fadDx (Acyl-CoA ligase), Pseudomonas putida

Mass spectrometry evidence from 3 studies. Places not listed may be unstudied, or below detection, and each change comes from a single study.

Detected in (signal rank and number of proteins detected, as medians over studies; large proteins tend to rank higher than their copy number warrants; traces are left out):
cultured cells	rank 1000 of 1900 (3 studies, 990 to 1400)

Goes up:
engineered Pseudomonas putida KT2440 strain 2162 cells | fleQ deletion vs parent strain | 2.1-fold (n=4)
engineered Pseudomonas putida KT2440 strain 2162 cells | gacA deletion vs parent strain | 4.8-fold (n=4)
Pseudomonas putida KT2440 wild-type cells carrying plasmid pTE518 | 0.5 g/L isoprenol vs glucose | 2.4-fold (n=2)
Pseudomonas putida KT2440 wild-type cells carrying plasmid pTE518 | 1 g/L isoprenol vs glucose | 4.3-fold (n=2)
Pseudomonas putida KT2440 wild-type cells carrying plasmid pTE518 | 2 g/L isoprenol vs glucose | 5.5-fold (n=2)